## Pseudomonas aeruginosa PA14_56970 (DUF190 domain-containing protein)

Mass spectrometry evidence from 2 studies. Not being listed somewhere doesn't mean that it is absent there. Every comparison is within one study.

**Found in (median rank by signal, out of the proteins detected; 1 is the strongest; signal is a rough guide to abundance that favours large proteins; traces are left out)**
  cultured cells: rank 1700 of 4400 (1 study)

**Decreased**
  nutrient-replete growth vs 48 h nitrogen starvation — Pseudomonas aeruginosa UCBPP-PA14 cells in MOPS minimal medium — 4.6x (n=4)
  3 h vs 1 h of growth — Pseudomonas aeruginosa PA14 liquid cultures — 1.8x (n=4)